== Phosphoglycerate kinase (pgk) in Rhizobium favelukesii ==

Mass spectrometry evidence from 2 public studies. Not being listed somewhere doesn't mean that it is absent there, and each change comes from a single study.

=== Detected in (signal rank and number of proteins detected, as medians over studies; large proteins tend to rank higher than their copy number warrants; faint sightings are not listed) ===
cultured cells | #410 of 3300 (1 study)

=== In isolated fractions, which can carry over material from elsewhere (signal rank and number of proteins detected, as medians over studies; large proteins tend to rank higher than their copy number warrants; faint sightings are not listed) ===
cultured cells, cytosol | #93 of 1800 (1 study)
cultured cells, membranes | #140 of 2800 (1 study)